# triose-phosphate isomerase TPI-II (TGGT1_233500) in Toxoplasma gondii

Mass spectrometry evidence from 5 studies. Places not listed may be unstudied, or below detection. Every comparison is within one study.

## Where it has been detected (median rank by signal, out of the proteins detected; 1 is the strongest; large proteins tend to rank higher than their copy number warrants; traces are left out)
• tachyzoites	no. 670 of 4400 (3 studies, 650 to 910)
• cultured cells	no. 800 of 2600 (1 study)

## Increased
• Toxoplasma gondii infection vs uninfected — cultured human cells — quantified only in infected (n=6)